== Polar metabolites in plasma of chow-fed 129S1/SvImJ mice (HILIC negative mode) ==

Plasma was collected from 129S1/SvImJ mice on normal chow after a 2-hour fast. Anionic polar metabolites, such as organic acids, sugars, nucleotides and bile acids, were measured by hydrophilic-interaction LC-MS in negative ion mode on a triple quadrupole instrument.

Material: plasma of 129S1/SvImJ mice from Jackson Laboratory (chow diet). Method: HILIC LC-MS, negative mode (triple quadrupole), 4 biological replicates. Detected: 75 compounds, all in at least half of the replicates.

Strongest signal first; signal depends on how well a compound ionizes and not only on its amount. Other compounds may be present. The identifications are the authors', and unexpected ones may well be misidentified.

1. Hexose
2. Succinic acid
3. Lactic acid
4. Uridine
5. Citric acid
6. Hypoxanthine
7. Inosine
8. Uracil
9. Malic acid
10. Glycerol 3-phosphate
11. Sorbitol
12. Xanthine
13. AMP
14. 4-Hydroxybenzaldehyde
15. Lactose
16. Pantothenic acid
17. ADP
18. 2-Phosphoglyceric acid
19. Fructose 6-phosphate
20. Fumaric acid or Maleic acid
21. Isocitric acid
22. Sucrose
23. IMP
24. Pentose phosphate
25. trans-Aconitic acid
26. Cytidine
27. 2-Oxoglutaric acid
28. 3-Hydroxybutyric acid
29. Glutathione
30. Methylmalonic acid
31. UMP
32. 2-Hydroxyglutaric acid
33. Adipic acid
34. Taurocholic acid
35. Thymine
36. Hexose bisphosphate
37. Quinolinic acid
38. Dihydroxyacetone phosphate or Glyceraldehyde 3-phosphate
39. GDP
40. 2-Hydroxybutyric acid
41. Oxalic acid
42. 3-Phosphoglyceric acid
43. Guanosine
44. UDP
45. Adenine
46. Glucuronic acid
47. UDP-glucose
48. 4-Pyridoxic acid
49. 3-Methyladipic acid or Pimelic acid | found in 3 of 4
50. GMP
51. Erythrose 4-phosphate
52. Kynurenine
53. Hippuric acid
54. Phosphocreatine
55. Uric acid
56. CMP
57. Phosphoenolpyruvic acid
58. 6-Phosphogluconic acid
59. Orotic acid
60. Indoxyl sulfate | found in 3 of 4
61. myo-Inositol
62. Glycodeoxycholic acid or Glycochenodeoxycholic acid
63. Taurodeoxycholic acid or Taurochenodeoxycholic acid | found in 3 of 4
64. Phosphotyrosine | found in 3 of 4
65. Cystathionine | found in 2 of 4
66. cAMP
67. Propionic acid
68. 5-Methyltetrahydrofolic acid
69. Adenylosuccinic acid | found in 3 of 4
70. CDP | found in 3 of 4
71. 3-Indolepropionic acid | found in 3 of 4
72. Glycocholic acid | found in 3 of 4
73. UDP-glucuronic acid | found in 2 of 4
74. NADP+
75. Cholic acid | found in 2 of 4

Hexose dominates, followed by succinate, lactate, uridine and citrate. Purine catabolites such as hypoxanthine, inosine and xanthine rank next. Conjugated bile acids are minor here, with taurocholic acid well below hexose, lactate and the citric acid cycle intermediates.